ttr-7 (TransThyretin-Related family domain), Caenorhabditis elegans

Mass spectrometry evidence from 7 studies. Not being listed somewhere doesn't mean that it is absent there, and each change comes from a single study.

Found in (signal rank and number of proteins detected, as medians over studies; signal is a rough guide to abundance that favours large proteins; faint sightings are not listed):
  whole organism [no. 2300 of 4300 (2 studies, 1900 to 2700)]
  whole body [no. 3300 of 4900 (2 studies, 3100 to 3500)]
  whole animal [no. 4100 of 6000 (1 study)]

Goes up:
  whole L1 larvae of Caenorhabditis elegans (wild type N2); UV-B (60 mJ/cm2, 6 h) vs mock treatment: 2.3-fold (n=5)
  whole L1 larvae of Caenorhabditis elegans lin-52(n771) mutants; UV-B (60 mJ/cm2, 6 h) vs mock treatment: 2.3-fold (n=5)
  whole adult Caenorhabditis elegans worms fed E. coli HT115; adult day 12 vs adult day 2, both control RNAi: 1.7-fold (n=5)
  1-day-old adult Caenorhabditis elegans wild-type worms; cisplatin (300 ug/ml, 6 h) vs untreated: 2.4-fold (n=4)